PC 18:4_18:1

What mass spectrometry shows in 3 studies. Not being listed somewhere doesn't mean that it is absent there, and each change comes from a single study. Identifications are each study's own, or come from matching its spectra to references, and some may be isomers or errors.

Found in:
- skeletal muscle (Danio rerio) [1 study]
- liver (Mus musculus) [1 study]
- bone marrow-derived macrophages (Mus musculus) [1 study]

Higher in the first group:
- hippuric acid pre-treatment vs none, both stimulated with LPS plus IFNγ [bone marrow-derived macrophages from mice]: 1.7x (n=4)

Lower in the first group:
- LPS plus IFNγ vs untreated [bone marrow-derived macrophages from mice]: 2.9x (n=4)